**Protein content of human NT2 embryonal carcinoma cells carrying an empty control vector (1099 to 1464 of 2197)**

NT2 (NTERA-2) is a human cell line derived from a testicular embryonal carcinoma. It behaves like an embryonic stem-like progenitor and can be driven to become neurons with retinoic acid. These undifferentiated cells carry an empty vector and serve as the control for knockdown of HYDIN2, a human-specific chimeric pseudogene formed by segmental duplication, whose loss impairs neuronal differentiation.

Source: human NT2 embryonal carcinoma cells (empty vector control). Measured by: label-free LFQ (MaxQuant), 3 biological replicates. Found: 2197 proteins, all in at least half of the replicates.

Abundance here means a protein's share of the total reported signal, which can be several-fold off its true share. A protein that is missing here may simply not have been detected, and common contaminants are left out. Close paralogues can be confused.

• TWF2; 83 ppm, found in 2 of 3
• RBX1; 82 ppm
• POLR1C; 82 ppm
• GFPT2; 82 ppm, found in 2 of 3
• EIF2A; 82 ppm
• LIMA1; 82 ppm
• NANS; 82 ppm, found in 2 of 3
• NUP155; 82 ppm, found in 2 of 3
• SMC1A; 81 ppm
• UGDH; 81 ppm, found in 2 of 3
• PPME1; 81 ppm
• SDF2L1; 81 ppm, found in 2 of 3
• RRP15; 81 ppm
• ATP6V1B2; 81 ppm, found in 2 of 3
• TEX10; 80 ppm, found in 2 of 3
• DDB1; 80 ppm, found in 2 of 3
• SRRT; 80 ppm, found in 2 of 3
• NFU1; 80 ppm, found in 2 of 3
• WNK1; 80 ppm
• PRMT5; 80 ppm
• DKC1; 79 ppm, found in 2 of 3
• RSRC2; 79 ppm
• FLYWCH2; 79 ppm
• FAM162A; 79 ppm, found in 2 of 3
• XPO7; 79 ppm, found in 2 of 3
• UQCRB; 79 ppm, found in 2 of 3
• YTHDF3; 79 ppm, found in 2 of 3
• NCAPH; 79 ppm
• GET4; 78 ppm, found in 2 of 3
• NCOA5; 78 ppm, found in 2 of 3
• CHORDC1; 78 ppm
• TTC1; 78 ppm
• YJU2; 77 ppm, found in 2 of 3
• WDR77; 77 ppm, found in 2 of 3
• DSTN; 77 ppm
• UMPS; 77 ppm, found in 2 of 3
• ACO2; 77 ppm, found in 2 of 3
• SIN3A; 77 ppm, found in 2 of 3
• PPFIBP1; 77 ppm
• CAVIN1; 76 ppm
• MOGS; 76 ppm, found in 2 of 3
• UBE2G1; 76 ppm, found in 2 of 3
• SRI; 76 ppm, found in 2 of 3
• HEATR1; 76 ppm
• PDCD10; 76 ppm
• NPEPPS; 76 ppm, found in 2 of 3
• EXTL2; 76 ppm, found in 2 of 3
• STAT1; 75 ppm, found in 2 of 3
• NDUFV2; 75 ppm, found in 2 of 3
• ATP5PB; 75 ppm, found in 2 of 3
• PCK2; 75 ppm
• ZFAND6; 74 ppm
• THOC1; 74 ppm
• DDX23; 74 ppm, found in 2 of 3
• NDUFA13; 74 ppm, found in 2 of 3
• WDHD1; 74 ppm, found in 2 of 3
• UBE2O; 74 ppm
• NUP107; 74 ppm
• COLGALT1; 74 ppm, found in 2 of 3
• CORO7/PAM16; 74 ppm, found in 2 of 3
• CDKN2A/CDKN2B; 74 ppm, found in 2 of 3
• BCL9; 74 ppm
• SDCBP; 74 ppm
• GOLGA2; 73 ppm, found in 2 of 3
• GLRX5; 73 ppm, found in 2 of 3
• CUSTOS; 73 ppm
• ARHGAP1; 73 ppm, found in 2 of 3
• GOLGB1; 73 ppm
• ATF7IP; 72 ppm
• VAMP3; 72 ppm
• ACOT7; 72 ppm
• DNPH1; 72 ppm, found in 2 of 3
• UROD; 72 ppm
• APP; 72 ppm
• CBR1; 71 ppm, found in 2 of 3
• SP1; 71 ppm, found in 2 of 3
• EPS15L1; 71 ppm, found in 2 of 3
• ROCK1; 71 ppm, found in 2 of 3
• PSMD9; 71 ppm
• AP1B1; 71 ppm, found in 2 of 3
• PGRMC2; 71 ppm, found in 2 of 3
• PRKAR1A; 71 ppm
• CUL4B; 70 ppm, found in 2 of 3
• IGBP1; 70 ppm
• DTD1; 70 ppm
• IGFBP7; 70 ppm, found in 2 of 3
• UPF3B; 70 ppm, found in 2 of 3
• MRPL49; 70 ppm, found in 2 of 3
• SLC39A14; 70 ppm, found in 2 of 3
• UBL7; 69 ppm
• VSNL1; 69 ppm, found in 2 of 3
• KPNA1; 69 ppm
• EIF3L; 69 ppm, found in 2 of 3
• SLC25A6; 69 ppm, found in 2 of 3
• GTF3C2; 69 ppm, found in 2 of 3
• BAX; 69 ppm, found in 2 of 3
• YKT6; 68 ppm, found in 2 of 3
• GNAI3; 68 ppm, found in 2 of 3
• NUP54; 68 ppm, found in 2 of 3
• EIF3D; 68 ppm, found in 2 of 3
• CNOT3; 68 ppm
• RPS6KA1/RPS6KA2; 68 ppm, found in 2 of 3
• DYNC1LI1; 68 ppm
• POLR2E; 68 ppm
• POLR2C; 68 ppm, found in 2 of 3
• TJP1; 68 ppm
• XRN2; 67 ppm
• L1RE1; 67 ppm
• NDUFB1; 67 ppm
• SSR4; 67 ppm, found in 2 of 3
• GSTO1; 67 ppm, found in 2 of 3
• ACTR1A; 67 ppm
• ALDH3A2; 67 ppm, found in 2 of 3
• MTCH2; 66 ppm
• RSL1D1; 66 ppm
• FLOT2; 66 ppm
• QARS1; 66 ppm, found in 2 of 3
• PIH1D1; 66 ppm
• CTBP2; 66 ppm
• LSM14B; 66 ppm
• PHAX; 65 ppm
• ATP6V1H; 65 ppm
• TRMT1L; 65 ppm, found in 2 of 3
• ZNF800; 65 ppm, found in 2 of 3
• RNF2; 65 ppm
• TMED5; 65 ppm, found in 2 of 3
• GLOD4; 65 ppm, found in 2 of 3
• SREK1; 65 ppm, found in 2 of 3
• CKS2; 64 ppm, found in 2 of 3
• ADPRS; 64 ppm, found in 2 of 3
• NRBP1; 64 ppm, found in 2 of 3
• MRTO4; 64 ppm, found in 2 of 3
• BCL7B/BCL7A; 64 ppm, found in 2 of 3
• CHP1; 64 ppm, found in 2 of 3
• GUK1; 64 ppm, found in 2 of 3
• SUCLA2; 64 ppm, found in 2 of 3
• TUBB3; 64 ppm, found in 2 of 3
• ARHGEF2; 64 ppm
• TRMT10C; 64 ppm
• ARFGAP1; 63 ppm
• BRK1; 63 ppm
• DHTKD1; 63 ppm, found in 2 of 3
• WDR75; 63 ppm, found in 2 of 3
• IFITM3; 63 ppm, found in 2 of 3
• WDR18; 63 ppm
• NDUFB10; 63 ppm, found in 2 of 3
• PTPA; 63 ppm, found in 2 of 3
• RALA/RALB; 63 ppm, found in 2 of 3
• ACADM; 63 ppm, found in 2 of 3
• DPP3; 62 ppm, found in 2 of 3
• LZIC; 62 ppm, found in 2 of 3
• ISOC1; 62 ppm, found in 2 of 3
• ATXN2; 62 ppm
• ADSL; 62 ppm, found in 2 of 3
• UBA3; 62 ppm
• MACF1; 62 ppm
• UBE2C; 62 ppm
• FAF2; 62 ppm, found in 2 of 3
• HNRNPH2; 62 ppm, found in 2 of 3
• SLC25A24; 61 ppm, found in 2 of 3
• HSPBP1; 61 ppm, found in 2 of 3
• DRAP1; 61 ppm, found in 2 of 3
• NSUN2; 61 ppm, found in 2 of 3
• URM1; 61 ppm, found in 2 of 3
• YLPM1; 61 ppm
• MCRIP1; 61 ppm, found in 2 of 3
• TXNRD1; 61 ppm, found in 2 of 3
• RRP9; 61 ppm
• DIDO1; 61 ppm, found in 2 of 3
• GTF2F1; 61 ppm, found in 2 of 3
• EMC1; 61 ppm, found in 2 of 3
• FLVCR1; 60 ppm
• IDH3A; 60 ppm, found in 2 of 3
• CARS1; 60 ppm, found in 2 of 3
• IGFBP2; 60 ppm
• MTDH; 60 ppm
• NQO1; 60 ppm
• TMEM33; 60 ppm, found in 2 of 3
• CETN3; 59 ppm, found in 2 of 3
• KDM3B; 59 ppm
• RAB10; 59 ppm, found in 2 of 3
• OCIAD1; 59 ppm
• TBL1XR1; 59 ppm, found in 2 of 3
• SMC2; 59 ppm, found in 2 of 3
• DLG1; 59 ppm, found in 2 of 3
• SNRPA1; 59 ppm
• ASNS; 59 ppm, found in 2 of 3
• ATP5MG; 59 ppm, found in 2 of 3
• GOT1; 58 ppm, found in 2 of 3
• CCDC43; 58 ppm
• TMED9; 58 ppm, found in 2 of 3
• BAIAP2L1; 58 ppm, found in 2 of 3
• RFC4; 58 ppm, found in 2 of 3
• HMGCS1; 58 ppm, found in 2 of 3
• HEBP1; 58 ppm, found in 2 of 3
• HMGN1; 58 ppm, found in 2 of 3
• RPL22L1; 58 ppm, found in 2 of 3
• SEC23IP; 58 ppm
• MRPS27; 58 ppm, found in 2 of 3
• CCDC47; 58 ppm, found in 2 of 3
• SLC7A5; 57 ppm
• DNAJC9; 57 ppm, found in 2 of 3
• ABCF1; 57 ppm, found in 2 of 3
• NME4; 57 ppm, found in 2 of 3
• PDZD11; 57 ppm, found in 2 of 3
• LRRC40; 57 ppm, found in 2 of 3
• PTPN11; 57 ppm
• ARL1; 56 ppm, found in 2 of 3
• CSNK2A2; 56 ppm
• SNRPD1; 56 ppm, found in 2 of 3
• METTL3; 56 ppm, found in 2 of 3
• RFC3; 56 ppm, found in 2 of 3
• PUS1; 56 ppm, found in 2 of 3
• RPAP3; 56 ppm, found in 2 of 3
• CENPH; 56 ppm
• GLB1; 56 ppm
• ACAD9; 56 ppm, found in 2 of 3
• PPIH; 56 ppm, found in 2 of 3
• NTPCR; 56 ppm, found in 2 of 3
• KIF11; 56 ppm
• BZW2; 56 ppm, found in 2 of 3
• PTBP3; 56 ppm, found in 2 of 3
• DNM2; 56 ppm, found in 2 of 3
• SSR1; 55 ppm, found in 2 of 3
• PPIF; 55 ppm, found in 2 of 3
• RRAS2/RRAS; 55 ppm, found in 2 of 3
• STT3A; 55 ppm, found in 2 of 3
• UBE2H; 55 ppm, found in 2 of 3
• PYCARD; 55 ppm, found in 2 of 3
• GFM1; 55 ppm, found in 2 of 3
• PACSIN2; 55 ppm, found in 2 of 3
• PRKCI; 55 ppm, found in 2 of 3
• CMPK1; 55 ppm, found in 2 of 3
• SALL2; 55 ppm
• ARPC1A; 55 ppm, found in 2 of 3
• ANXA7; 55 ppm, found in 2 of 3
• SKIC8; 55 ppm, found in 2 of 3
• GIPC1; 54 ppm
• NCKAP1; 54 ppm, found in 2 of 3
• HCCS; 54 ppm, found in 2 of 3
• CD81; 54 ppm, found in 2 of 3
• RAB11FIP1; 54 ppm, found in 2 of 3
• DLGAP4; 54 ppm
• MOB1B/MOB1A; 54 ppm, found in 2 of 3
• NME2P1; 54 ppm, found in 2 of 3
• HAUS6; 54 ppm
• NELFA; 54 ppm, found in 2 of 3
• DAG1; 54 ppm, found in 2 of 3
• STRN; 54 ppm
• NDUFA9; 54 ppm, found in 2 of 3
• AP2A2; 54 ppm, found in 2 of 3
• CNOT1; 53 ppm, found in 2 of 3
• P3H1; 53 ppm
• MCMBP; 53 ppm
• TMEM41B; 53 ppm
• CYC1; 53 ppm, found in 2 of 3
• UCHL3; 53 ppm, found in 2 of 3
• RAE1; 53 ppm, found in 2 of 3
• LSM4; 53 ppm, found in 2 of 3
• SNX3; 53 ppm, found in 2 of 3
• DUSP12; 53 ppm, found in 2 of 3
• PSMB5; 53 ppm, found in 2 of 3
• CHAF1B; 53 ppm
• HSD17B12; 53 ppm, found in 2 of 3
• HSD17B11; 53 ppm, found in 2 of 3
• DNAJC11; 52 ppm, found in 2 of 3
• ACBD3; 52 ppm, found in 2 of 3
• LDHA; 52 ppm, found in 2 of 3
• CPVL; 52 ppm, found in 2 of 3
• TSFM; 52 ppm
• ARL3; 52 ppm, found in 2 of 3
• NDC1; 52 ppm
• BUD31; 52 ppm, found in 2 of 3
• MACROH2A1; 52 ppm, found in 2 of 3
• PYGB; 51 ppm, found in 2 of 3
• PRPSAP2; 51 ppm, found in 2 of 3
• UBE2S; 51 ppm
• FABP3; 51 ppm
• AP3D1; 51 ppm
• HLA-C; 51 ppm
• ATL2; 51 ppm
• MFGE8; 51 ppm, found in 2 of 3
• IARS2; 51 ppm, found in 2 of 3
• PFKM; 51 ppm, found in 2 of 3
• POLR2H; 51 ppm, found in 2 of 3
• CELF1; 51 ppm, found in 2 of 3
• GTF3C1; 51 ppm, found in 2 of 3
• BLMH; 51 ppm, found in 2 of 3
• TOMM34; 51 ppm
• GATC; 51 ppm
• DCP1A; 51 ppm
• EML4; 51 ppm, found in 2 of 3
• GPX1; 50 ppm, found in 2 of 3
• CDC42BPB; 50 ppm
• DNAJB6; 50 ppm
• DIABLO; 50 ppm, found in 2 of 3
• LYPLA1; 50 ppm, found in 2 of 3
• HADHB; 50 ppm, found in 2 of 3
• UBQLN2; 50 ppm, found in 2 of 3
• COPS3; 50 ppm, found in 2 of 3
• SPCS3; 50 ppm, found in 2 of 3
• ACOT9; 50 ppm
• SYMPK; 49 ppm
• CLIP1; 49 ppm
• H1-10; 49 ppm, found in 2 of 3
• GLG1; 49 ppm, found in 2 of 3
• GCDH; 49 ppm, found in 2 of 3
• TIMM50; 49 ppm
• PLAA; 49 ppm
• SFXN1; 49 ppm, found in 2 of 3
• EIF3E; 49 ppm, found in 2 of 3
• LRP1; 49 ppm
• SRP72; 49 ppm, found in 2 of 3
• MRPL37; 49 ppm, found in 2 of 3
• DCAF7; 48 ppm, found in 2 of 3
• DPYSL5; 48 ppm, found in 2 of 3
• HTATSF1; 48 ppm, found in 2 of 3
• ECHS1; 48 ppm, found in 2 of 3
• UBTF; 48 ppm, found in 2 of 3
• LMAN1; 48 ppm, found in 2 of 3
• SEC31A; 48 ppm, found in 2 of 3
• GFUS; 48 ppm
• CTSL; 48 ppm
• SUPT5H; 47 ppm, found in 2 of 3
• CAPNS1; 47 ppm, found in 2 of 3
• SRSF3; 47 ppm
• ITPA; 47 ppm, found in 2 of 3
• CLNS1A; 47 ppm, found in 2 of 3
• KIDINS220; 47 ppm
• CAPG; 47 ppm
• ARRB1; 47 ppm, found in 2 of 3
• RBM26; 47 ppm
• TOMM70; 47 ppm, found in 2 of 3
• TDRP; 47 ppm, found in 2 of 3
• STAM; 47 ppm
• STUB1; 47 ppm
• NIF3L1; 47 ppm, found in 2 of 3
• SACM1L; 46 ppm, found in 2 of 3
• XPO5; 46 ppm, found in 2 of 3
• RSF1; 46 ppm, found in 2 of 3
• CD9; 46 ppm, found in 2 of 3
• FAR1; 46 ppm, found in 2 of 3
• PCF11; 46 ppm, found in 2 of 3
• NDUFS6; 46 ppm, found in 2 of 3
• TTN; 46 ppm, found in 2 of 3
• PHACTR4; 46 ppm
• UCHL5; 46 ppm, found in 2 of 3
• SMN1; 46 ppm, found in 2 of 3
• GOLGA4; 46 ppm, found in 2 of 3
• HSPA13; 46 ppm, found in 2 of 3
• SMIM20; 46 ppm, found in 2 of 3
• BAG3; 46 ppm
• DAP3; 46 ppm, found in 2 of 3
• LAS1L; 45 ppm, found in 2 of 3
• DCTN1; 45 ppm
• COPG2; 45 ppm
• MYDGF; 45 ppm, found in 2 of 3
• CUL1; 45 ppm, found in 2 of 3
• MTX1; 45 ppm, found in 2 of 3
• AFG3L2; 45 ppm, found in 2 of 3
• RAD23A; 45 ppm, found in 2 of 3
• NAA15; 45 ppm, found in 2 of 3
• CDC42EP4; 45 ppm, found in 2 of 3
• ZC3HAV1; 45 ppm
• DNAJA3; 45 ppm, found in 2 of 3
• NUP205; 45 ppm, found in 2 of 3